## Caenorhabditis elegans pck-1 (Phosphoenolypyruvate CarboxyKinase) [O44906]

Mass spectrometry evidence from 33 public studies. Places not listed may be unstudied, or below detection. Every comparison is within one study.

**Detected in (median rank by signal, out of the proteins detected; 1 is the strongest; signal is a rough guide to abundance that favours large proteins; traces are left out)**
- dauer larva: no. 23 of 3100 (1 study)
- larva: no. 65 of 3300 (1 study)
- L4 larva: no. 92 of 1700 (1 study)
- whole worm: no. 110 of 1400 (1 study)
- whole body (Caenorhabditis elegans with Salmonella enterica): no. 52 of 320 (1 study)
- whole organism: no. 210 of 3800 (7 studies, 72 to 250)
- whole body: no. 160 of 1500 (8 studies, middle half 85 to 310)
- young adult: no. 230 of 3000 (4 studies, 140 to 1600)
- whole animal: no. 340 of 4300 (5 studies, 34 to 380)
- embryo: no. 510 of 1900 (1 study)
- adult worm: no. 580 of 2100 (1 study)
- gonad: no. 640 of 2500 (1 study)
- germline: no. 470 of 720 (1 study)
- intestine: no. 1400 of 2100 (1 study)

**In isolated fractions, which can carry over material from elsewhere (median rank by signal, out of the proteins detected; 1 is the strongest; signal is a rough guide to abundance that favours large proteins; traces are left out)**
- whole-animal lysate, insoluble fraction: no. 11 of 2700 (1 study)
- whole-animal lysate, soluble fraction: no. 16 of 4000 (1 study)
- whole animal, insoluble fraction: no. 130 of 3900 (1 study)
- whole animal, polysomes: no. 300 of 2900 (1 study)
- larva, soluble fraction: no. 210 of 790 (1 study)

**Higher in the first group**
- adult day 10 vs adult day 1 — single whole adult Caenorhabditis elegans worms — 1.7-fold (n=10)
- adult day 5 vs adult day 1 — single whole adult Caenorhabditis elegans worms — 3.4-fold (n=11)
- added Sip1 vs no added chaperone — insoluble fraction of lysate from non-synchronized hsp-17 deletion Caenorhabditis elegans heated at 37 °C — 1.7-fold (n=4)
- day 15 vs day 1 of adulthood, wild type — whole adult C. elegans worms — quantified only in WT day 15 (n=4)
- adult day 12 vs adult day 2, both control RNAi — whole adult Caenorhabditis elegans worms fed E. coli HT115 — 1.8-fold (n=5)
- vhl-1(ok161) mutant vs wild type — young adult Caenorhabditis elegans worms — 2-fold (n=3)

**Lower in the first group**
- adult day 10 vs adult day 5 — single whole adult Caenorhabditis elegans worms — 2-fold (n=10)
- added Sip1 vs no added chaperone — soluble fraction of lysate from non-synchronized hsp-17 deletion Caenorhabditis elegans heated at 37 °C — 1.7-fold (n=4)
- 200 µg/mL silica nanoparticles vs water mock control — whole 4-day-old adult Caenorhabditis elegans EG1285 unc-47p::GFP GABAergic reporter worms — 2.3-fold (n=6)

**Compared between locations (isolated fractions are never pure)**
- gonad vs intestine, single-worm tissue — Caenorhabditis elegans — 3.9-fold higher (n=6)